# SRSF9, Serine/arginine-rich splicing factor 9, Homo sapiens (entries 1 to 261 of 1046)

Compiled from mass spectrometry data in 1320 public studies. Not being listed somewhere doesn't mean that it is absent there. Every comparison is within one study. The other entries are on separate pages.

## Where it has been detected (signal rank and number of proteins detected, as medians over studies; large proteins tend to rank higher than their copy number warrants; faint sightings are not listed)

* diffuse intrinsic pontine glioma cells — #63 of 2600 (1 study)
* OV231 cells — #130 of 7200 (1 study)
* Flp-In T-REx 293 cells — #140 of 8300 (1 study)
* PEO1 cells — #190 of 6300 (1 study)
* Flp-In 293 cells — #230 of 7700 (1 study)
* HMC3 cells — #260 of 8100 (2 studies, 81 to 440)
* kidney organoids — #190 of 3800 (2 studies, 160 to 220)
* BeWo b30 cells — #190 of 4000 (1 study)
* telencephalic organoids — #240 of 5900 (1 study)
* HEK293 Flp-In cells — #290 of 8400 (1 study)
* MFM223 and MDA-MB-231 cells — #270 of 6900 (1 study)
* mobilized peripheral blood CD34+ cells — #330 of 8300 (1 study)
* double-positive cells — #290 of 5800 (1 study)
* H441 cells — #340 of 7600 (3 studies, 240 to 700)
* neurons — #300 of 5800 (1 study)
* hESC-derived organoids — #340 of 7200 (1 study)
* HEK293T cells (Homo sapiens with Severe acute respiratory syndrome coronavirus 2) — #290 of 5200 (1 study)
* ventricular zone — #210 of 2600 (1 study)
* KCNR cells — #380 of 8700 (1 study)
* prostate cancer cells — #280 of 4500 (4 studies, 210 to 370)
* T2 cells — #280 of 4700 (1 study)
* MAST109 cells — #410 of 8700 (1 study)
* OPM-2 cells — #400 of 8100 (1 study)
* MEG-01 cells — #380 of 7300 (2 studies, 340 to 420)
* EA.hy926 cells — #400 of 7900 (2 studies, 260 to 530)
* Mast97 cells — #420 of 8700 (1 study)
* LUHMES cells — #310 of 4700 (2 studies, 280 to 340)
* OVCAR-3 cells — #390 of 7300 (3 studies, 310 to 680)
* neural progenitor cells — #340 of 5700 (5 studies, 130 to 650)
* Merkel cell carcinoma xenograft tumor (Homo sapiens with Mus musculus) — #480 of 11000 (1 study)
* OV81.2 cells — #400 of 7200 (1 study)
* Huh7 cells (Homo sapiens with MERS coronavirus) — #390 of 6900 (1 study)
* H460 cells — #330 of 4800 (2 studies, 290 to 360)
* EBC-1 cells — #340 of 5000 (2 studies, 160 to 520)
* T-REx-293 cells — #410 of 7100 (2 studies, 270 to 540)
* A2780 cells — #380 of 6100 (4 studies, 250 to 770)
* medulloblastoma tumor — #450 of 8300 (1 study)
* LP-1 cells — #450 of 8100 (1 study)
* HMy2.C1R cells — #450 of 7700 (1 study)
* Expi293F cells — #300 of 3400 (1 study)
* leukemic stem/progenitor cells — #460 of 7800 (1 study)
* 22Rv1 cells — #380 of 5100 (9 studies, middle half 300 to 760)
* embryonic stem cells — #450 of 7100 (6 studies, 260 to 2300)
* PSN1 cells — #510 of 8900 (1 study)
* Calu-3 cells — #470 of 7400 (2 studies, 460 to 470)
* HSC-6 cells — #310 of 3200 (1 study)
* mammary xenograft tumor (Homo sapiens with Mus musculus) — #490 of 8100 (1 study)
* H1299 cells — #470 of 7300 (3 studies, 400 to 1700)
* CHLA-266 cells — #290 of 2700 (1 study)
* medulloblastoma — #490 of 7700 (2 studies, 430 to 560)
* IMR-90 cells — #500 of 7500 (1 study)
* lung adenocarcinoma cells — #490 of 7100 (2 studies, 170 to 810)
* Huh7 cells (Homo sapiens with SARS coronavirus) — #470 of 6500 (1 study)
* SK-N-BE(2)-C cells — #410 of 4700 (1 study)
* iPSC-derived endothelial cells — #490 of 6700 (1 study)
* JHOC-5 cells — #500 of 6900 (2 studies, 460 to 530)
* HD-MB03 cells — #390 of 4300 (2 studies, 340 to 440)
* teratoma — #350 of 3400 (1 study)
* 1411H cells — #280 of 2100 (1 study)
* pluripotent stem cells — #450 of 5600 (1 study)
* BE(2)-C cells — #460 of 5400 (2 studies, 420 to 500)
* iPSC-derived midbrain progenitor cells — #510 of 6700 (1 study)
* VL-17A cells — #490 of 6100 (1 study)
* neuroblastoma cells — #390 of 3800 (1 study)
* HEK293T cells — #450 of 5200 (47 studies, middle half 330 to 610)
* iPSC-derived podocytes — #370 of 3400 (1 study)
* blastocyst — #480 of 5800 (1 study)
* colon cancer cells — #500 of 6100 (1 study)
* LGG275 astrocytoma cells — #470 of 5300 (1 study)
* cortical plate — #330 of 2600 (1 study)
* AC16 cells — #520 of 6500 (2 studies, 300 to 750)
* NB4 cells — #460 of 4900 (2 studies, 400 to 520)
* iPSC-derived dopaminergic neurons — #630 of 8800 (1 study)
* acute myeloid leukemia cells — #450 of 4300 (1 study)
* VCaP cells — #540 of 6300 (2 studies, 240 to 840)
* intrahepatic cholangiocarcinoma cell lines — #350 of 2700 (1 study)
* Huh7 cells — #570 of 6900 (13 studies, middle half 480 to 850)
* ES-2 cells — #480 of 4800 (1 study)
* stem cell-derived islets — #480 of 4700 (1 study)
* SH-SY5Y cells — #590 of 7100 (16 studies, middle half 460 to 880)
* skeletal muscle organoids — #210 of 920 (1 study)
* HEK293 cells — #520 of 5400 (53 studies, middle half 360 to 760)
* A375R cells — #530 of 5600 (1 study)
* induced hepatocytes — #550 of 5900 (1 study)
* endothelial colony forming cells — #660 of 8300 (1 study)
* RPMI-8226 cells — #510 of 4900 (3 studies, 370 to 810)
* MD55A3 cells — #640 of 7700 (1 study)
* LS180 cells — #770 of 11000 (1 study)
* KM12SM cells — #600 of 6700 (1 study)
* NLF cells — #440 of 3600 (1 study)
* induced pluripotent stem cells — #620 of 7000 (20 studies, middle half 560 to 850)
* HAP1 cells — #630 of 7000 (12 studies, middle half 500 to 1100)
* Ewing sarcoma cells — #660 of 7300 (1 study)
* IGROV1 cells — #550 of 5200 (1 study)
* peripheral blood AML blasts — #570 of 5500 (1 study)
* iPSC-derived cardiac cells — #640 of 6800 (1 study)
* cultured cancer cells — #710 of 8300 (1 study)
* K562 cells — #600 of 5900 (23 studies, middle half 520 to 1100)
* Huh7 xenograft tumor (Homo sapiens with Mus musculus) — #520 of 4400 (1 study)
* SCC-25 cells — #450 of 3300 (1 study)
* lentoid bodies — #740 of 8700 (1 study)
* TT cells — #720 of 8100 (1 study)
* H9 embryonic stem cells — #540 of 4600 (1 study)
* neural stem cell spheroids — #420 of 2600 (1 study)
* dermal microvascular endothelial cells — #670 of 6700 (2 studies, 510 to 820)
* H1792 cells — #440 of 2900 (1 study)
* COR-L24 cells — #760 of 8500 (1 study)
* Panc 10.05 cells — #620 of 5500 (1 study)
* Jurkat cells — #640 of 5900 (18 studies, middle half 540 to 860)
* skin tumor — #680 of 6500 (1 study)
* 293T cells (Homo sapiens with Severe acute respiratory syndrome coronavirus 2) — #730 of 7600 (1 study)
* cholangiocytes — #730 of 7500 (1 study)
* B-ALL cells — #360 of 1800 (1 study)
* HUVEC-CS cells — #650 of 5900 (1 study)
* OVCAR-8 cells — #660 of 6000 (3 studies, 510 to 2200)
* SKOV3-IP1 cells — #680 of 6300 (1 study)
* iPSC-derived cardiomyocyte differentiation culture — #560 of 4400 (1 study)
* NB1 cells — #780 of 8300 (2 studies)
* pelvis bone marrow — #640 of 5500 (1 study)
* chronic lymphocytic leukemia cells — #530 of 3800 (3 studies, 190 to 830)
* HT-29 cells — #730 of 7100 (6 studies, 590 to 1400)
* AML cells — #660 of 5800 (4 studies, 130 to 1100)
* Hs 578T cells — #650 of 5600 (2 studies, 570 to 730)
* MOLT-4 cells — #660 of 5600 (2 studies, 600 to 710)
* OCI-AML2 cells — #640 of 5200 (2 studies, 560 to 720)
* differentiated neurons — #500 of 3200 (1 study)
* CuFi-5 cells — #530 of 3700 (1 study)
* LOUCY cells — #530 of 3600 (1 study)
* LNCaP-abl cells — #380 of 1900 (1 study)
* CaOV3 cells — #630 of 5000 (1 study)
* MDA-MB-415 cells — #570 of 4000 (1 study)
* SUM159PT cells — #670 of 5600 (6 studies, 120 to 1800)
* RD cells — #800 of 7700 (2 studies, 680 to 910)
* A1847 cells — #600 of 4400 (1 study)
* VM-Cub-1 cells — #450 of 2400 (1 study)
* patient-derived glioblastoma cells — #580 of 4100 (1 study)
* gastric cancer cell lines — #790 of 7500 (1 study)
* meibomian gland carcinoma cells — #560 of 3800 (1 study)
* proximal tubular epithelial cells — #740 of 6400 (1 study)
* BLM cells — #820 of 7700 (1 study)
* Burkitt lymphoma tumor — #650 of 4900 (1 study)
* NCI-H292 cells — #720 of 6000 (1 study)
* Calu-3 cells (Homo sapiens with Severe acute respiratory syndrome coronavirus 2) — #800 of 7400 (4 studies, 500 to 1200)
* SK-OV-3 cells — #590 of 3900 (5 studies, 360 to 1400)
* QBI-293 cells — #790 of 7000 (1 study)
* MOLM-13 cells — #660 of 4800 (4 studies, 300 to 1100)
* A431 cells — #740 of 6200 (4 studies, 470 to 1600)
* fibroblasts (Homo sapiens with Human betaherpesvirus 5) — #790 of 6900 (1 study)
* colon organoids — #660 of 4800 (2 studies, 370 to 950)
* KYSE-270 cells — #870 of 8300 (1 study)
* Huh7 cells (Homo sapiens with Severe acute respiratory syndrome coronavirus 2) — #730 of 5900 (2 studies, 700 to 760)
* SK-N-SH cells — #550 of 3300 (1 study)
* brain organoids (Homo sapiens with Oropouche virus) — #690 of 5200 (1 study)
* BPH1 cells — #380 of 1600 (1 study)
* cerebral organoids — #710 of 5400 (9 studies, middle half 360 to 810)
* brain endothelial cells — #900 of 8500 (1 study)
* NBL-S cells — #610 of 3900 (1 study)
* SUP-T1 cells — #510 of 2700 (2 studies, 440 to 580)
* IMR-32 cells — #550 of 3200 (1 study)
* colorectal adenoma — #710 of 5200 (2 studies, 560 to 860)
* NT2-D1 cells — #680 of 4800 (1 study)
* OE33 cells — #670 of 4600 (2 studies, 590 to 740)
* ML-2 cells — #750 of 5800 (1 study)
* SW48 cells — #580 of 3400 (1 study)
* BT12 cells — #480 of 2400 (1 study)
* HPB-ALL cells — #570 of 3200 (1 study)
* DAOY cells — #770 of 5900 (2 studies, 640 to 900)
* iPSC-derived retinal pigment epithelium — #870 of 7600 (1 study)
* HK-2 cells — #680 of 4600 (2 studies, 490 to 870)
* A549 cells (Homo sapiens with Influenza A virus) — #840 of 7100 (4 studies, 620 to 1200)
* OMM2.5 cells — #580 of 3400 (1 study)
* RT-112 cells — #510 of 2600 (2 studies, 310 to 720)
* MV4-11 cells — #810 of 6300 (6 studies, 570 to 2700)
* lung endothelial cells — #940 of 8500 (1 study)
* HBLAK cells — #500 of 2400 (1 study)
* KMS-34 cells — #700 of 4700 (1 study)
* cortical organoids — #720 of 4800 (5 studies, 300 to 1800)
* SiHa cells (Homo sapiens with Human papillomavirus type 16) — #640 of 3900 (1 study)
* pancreatic cancer cells — #820 of 6300 (3 studies, 350 to 850)
* iPSC-derived neural cells — #940 of 8300 (1 study)
* HUVEC — #830 of 6500 (5 studies, 420 to 1300)
* SW1463 cells — #960 of 8600 (1 study)
* neural retina — #300 of 810 (1 study)
* kidney endothelial cells — #960 of 8500 (1 study)
* neural stem cells — #950 of 8400 (2 studies, 540 to 1400)
* prostate tumor orthograft (Homo sapiens with Mus musculus) — #560 of 3000 (1 study)
* A549 cells (Homo sapiens with Human adenovirus C serotype 5) — #780 of 5600 (1 study)
* SF188 cells — #550 of 2800 (1 study)
* AC16 cells (Homo sapiens with Severe acute respiratory syndrome coronavirus 2) — #690 of 4400 (1 study)
* SNU-C5 cells (Homo sapiens with Escherichia coli) — #1000 of 9100 (1 study)
* astrocytes (Homo sapiens with Human immunodeficiency virus 1 with Severe acute respiratory syndrome coronavirus 2) — #780 of 5600 (1 study)
* HL-60 cells — #710 of 4600 (6 studies, 250 to 1000)
* BJ-5ta cells — #850 of 6400 (1 study)
* Ewing sarcoma xenograft tumors (Homo sapiens with Mus musculus) — #790 of 5600 (1 study)
* U251 cells — #780 of 5400 (3 studies, 380 to 1900)
* SQ20B cells — #600 of 3200 (1 study)
* frontal lobe — #580 of 3000 (1 study)
* LN-18 cells — #500 of 2300 (1 study)
* KG-1a cells — #830 of 6000 (1 study)
* H1688 cells — #500 of 2200 (1 study)
* ChiPS4 cells — #670 of 3900 (1 study)
* testis — #670 of 3900 (2 studies, 420 to 920)
* ACHN cells — #630 of 3400 (1 study)
* imBMEP-A cells — #640 of 3500 (1 study)
* HepG2 cells — #830 of 5800 (21 studies, middle half 710 to 1300)
* SW1710 cells — #550 of 2500 (1 study)
* SNU-C5 cells — #970 of 8000 (1 study)
* MCF-7 cells — #730 of 4400 (34 studies, middle half 460 to 1100)
* glioma stem cells — #920 of 7000 (3 studies, 660 to 960)
* glioblastoma cells — #870 of 6400 (5 studies, 590 to 1200)
* 293T cells — #800 of 5400 (2 studies, 700 to 900)
* KM12 cells — #810 of 5500 (2 studies, 160 to 1500)
* HK-2 cells (Homo sapiens with Severe acute respiratory syndrome coronavirus 2) — #720 of 4300 (1 study)
* neuroepithelial stem cells — #620 of 3200 (1 study)
* adrenal gland — #870 of 6300 (3 studies, 580 to 1500)
* brainstem organoids — #600 of 3000 (1 study)
* SK-N-SH cells (Homo sapiens with Japanese encephalitis virus) — #620 of 3200 (1 study)
* SW620 cells — #780 of 5000 (6 studies, 460 to 1000)
* TEX cells — #910 of 6800 (1 study)
* SK-MEL-2 cells — #890 of 6600 (1 study)
* hematopoietic stem cells — #650 of 3500 (1 study)
* enteroids — #880 of 6300 (1 study)
* HEL92.1.7 cells — #850 of 5800 (1 study)
* iPSC-derived neural stem cells — #430 of 1500 (1 study)
* MIA PaCa-2 cells — #800 of 5100 (13 studies, middle half 730 to 860)
* SK-MEL-147 cells — #1000 of 8000 (1 study)
* HFF-1 cells (Homo sapiens with Human betaherpesvirus 5) — #800 of 5100 (1 study)
* C1R cells — #530 of 2200 (1 study)
* BEAS-2B cells — #810 of 5100 (2 studies, 370 to 1200)
* HEL cells — #830 of 5500 (1 study)
* breast cell lines — #550 of 2300 (1 study)
* UT-7 cells — #860 of 5900 (1 study)
* cardiac endothelial cells — #1000 of 8400 (1 study)
* peripheral blood leukemia cells — #850 of 5600 (3 studies, 600 to 880)
* AML blasts — #860 of 5800 (2 studies, 640 to 1100)
* RS4;11 cells — #870 of 5800 (1 study)
* exocrine pancreas — #870 of 5800 (2 studies, 860 to 870)
* pancreatic neuroendocrine neoplasm — #960 of 7000 (1 study)
* CD34+ hematopoietic stem/progenitor cells — #960 of 7000 (1 study)
* lateral ganglionic eminence — #320 of 770 (1 study)
* vertebra bone marrow — #850 of 5400 (1 study)
* amniotic fluid cells — #600 of 2700 (1 study)
* LPS141 cells — #940 of 6600 (1 study)
* OMM2.3 cells — #670 of 3300 (1 study)
* MelJuSo cells — #820 of 5000 (2 studies, 660 to 990)
* Huh7 cells (Homo sapiens with Dengue virus) — #500 of 1800 (1 study)
* 143B cells — #780 of 4500 (1 study)
* EGI-1 cells — #890 of 5800 (1 study)
* iPSC-derived neurons — #960 of 6800 (6 studies, 660 to 1700)
* UM-UC-3 cells — #760 of 4100 (2 studies, 640 to 870)
* iPSC-derived neural stem cells (Homo sapiens with Zika virus) — #450 of 1500 (1 study)
* pluripotent stem cell-derived neurons — #750 of 4100 (1 study)
* jejunal enteroids — #970 of 6700 (1 study)
* motor cortex — #650 of 3000 (1 study)
* DU145 cells — #930 of 6200 (2 studies, 790 to 1100)
* SK-N-BE(2) cells (Homo sapiens with Human alphaherpesvirus 3) — #880 of 5600 (1 study)
* CCRF-CEM cells — #710 of 3600 (1 study)
* Kasumi-1 cells — #790 of 4500 (3 studies, 240 to 2500)
* HEK293T cells (Homo sapiens with Human immunodeficiency virus 1) — #330 of 800 (1 study)
* RKO cells — #860 of 5200 (9 studies, middle half 630 to 1200)
* SET-2 cells — #910 of 5900 (1 study)